HCK proto-oncogene, Src family tyrosine kinase (HCK) in Sus scrofa

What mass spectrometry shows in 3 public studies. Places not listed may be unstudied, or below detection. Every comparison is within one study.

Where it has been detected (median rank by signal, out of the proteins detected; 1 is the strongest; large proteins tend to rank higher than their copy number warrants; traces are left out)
- distal colon; rank 1200 of 3200 (1 study)
- stomach fundus; rank 1200 of 2400 (1 study)
- jejunum; rank 1400 of 3500 (1 study)
- duodenum; rank 1600 of 3500 (1 study)
- cecum; rank 1700 of 3500 (1 study)
- lung; rank 2100 of 4600 (1 study)
- ileum; rank 1900 of 3300 (1 study)
- lung; rank 2700 of 6100 (1 study)
- stomach pylorus; rank 1900 of 3000 (1 study)